# Danio rerio eif5, Eukaryotic translation initiation factor 5 [Q7ZWA9]

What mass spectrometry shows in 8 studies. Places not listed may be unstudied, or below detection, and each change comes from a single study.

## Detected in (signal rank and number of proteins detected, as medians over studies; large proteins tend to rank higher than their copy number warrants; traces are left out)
PAC2 cells; #600 of 6400 (1 study)
liver; #1100 of 5200 (1 study)
larval trunk; #1200 of 5700 (1 study)
embryo; #980 of 3800 (1 study)
eye; #1400 of 2700 (1 study)
larva; #2100 of 6000 (1 study)
atrium; #2100 of 5300 (1 study)
ventricle; #2500 of 5000 (1 study)
sperm; #2500 of 4700 (1 study)

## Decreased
zebrafish PAC2 embryonic cell line cultured cells | day 28 (late stationary phase) vs day 4 (early exponential phase) | 1.5-fold (n=3)
zebrafish PAC2 embryonic cell line cultured cells | day 18 (early stationary phase) vs day 7 (mid-exponential phase) | 1.6-fold (n=3)